# pycr-1 – Pyrroline-5-carboxylate reductase in Caenorhabditis elegans

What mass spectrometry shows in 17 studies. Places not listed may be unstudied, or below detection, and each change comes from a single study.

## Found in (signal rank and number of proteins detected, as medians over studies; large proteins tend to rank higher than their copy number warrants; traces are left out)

* whole animal [#960 of 4700 (4 studies, 550 to 1200)]
* L4 larva [#590 of 1700 (1 study)]
* intestine [#710 of 2100 (1 study)]
* whole body [#860 of 1800 (3 studies, 800 to 1200)]
* whole organism [#1400 of 4300 (4 studies, 700 to 2400)]
* adult worm [#1000 of 2100 (1 study)]
* whole worm [#920 of 1400 (1 study)]

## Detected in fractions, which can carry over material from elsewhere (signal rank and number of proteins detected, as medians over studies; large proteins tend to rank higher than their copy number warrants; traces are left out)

* whole animal, insoluble fraction [#680 of 3900 (1 study)]
* whole-animal lysate, soluble fraction [#830 of 4000 (1 study)]

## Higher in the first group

* insoluble fraction of lysate from non-synchronized hsp-17 deletion Caenorhabditis elegans heated at 37 °C; added Sip1 vs no added chaperone: 2.5x (n=4)

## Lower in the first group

* single whole adult Caenorhabditis elegans worms; adult day 10 vs adult day 1: 2.4x (n=10)
* single whole adult Caenorhabditis elegans worms; adult day 5 vs adult day 1: 2x (n=11)

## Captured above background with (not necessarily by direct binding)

* antiserum co-immunoprecipitations from lysate of mixed-stage Caenorhabditis elegans worms; Hsp16.2 pull-down vs pre-immune serum control, at 37 °C: quantified only in Hsp16.2 37 °C (n=3)

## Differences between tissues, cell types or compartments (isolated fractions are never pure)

* Caenorhabditis elegans; gonad vs intestine, tissue pooled from five worms: quantified only in intestine, 5 worms (n=4)
* Caenorhabditis elegans; gonad vs intestine: quantified only in intestine (n=3)